# Canis lupus SERBP1 (SERPINE1 mRNA binding protein 1) [A0A8C0RZ75]

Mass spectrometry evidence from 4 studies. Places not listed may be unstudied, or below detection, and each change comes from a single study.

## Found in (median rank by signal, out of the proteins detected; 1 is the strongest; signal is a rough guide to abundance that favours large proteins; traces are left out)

- MDCK cells (Canis lupus familiaris with Influenza A virus) [#320 of 1300 (1 study)]
- SI-6 cells (Canis lupus familiaris with Influenza A virus) [#340 of 1300 (1 study)]
- endothelial colony-forming cells [#820 of 7200 (1 study)]

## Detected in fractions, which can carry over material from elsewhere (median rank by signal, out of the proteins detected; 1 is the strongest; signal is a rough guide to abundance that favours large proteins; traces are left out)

- MDCK cells, extracellular vesicles [#200 of 780 (1 study)]
- adipose-derived mesenchymal stem cells, culture medium [#220 of 770 (1 study)]